Title: Aedes aegypti AAEL012279 (Eukaryotic translation initiation factor 3 subunit J)

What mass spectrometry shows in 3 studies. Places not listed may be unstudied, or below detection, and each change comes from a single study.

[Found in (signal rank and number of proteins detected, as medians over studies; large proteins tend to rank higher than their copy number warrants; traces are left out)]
- Aag-2 cells | #420 of 1400 (1 study)
- midgut | #750 of 2900 (1 study)
- Aag-2 cells (Aedes aegypti with Chikungunya virus) | #610 of 1300 (1 study)
- testis (Aedes aegypti with Wolbachia pipientis) | #880 of 2400 (1 study)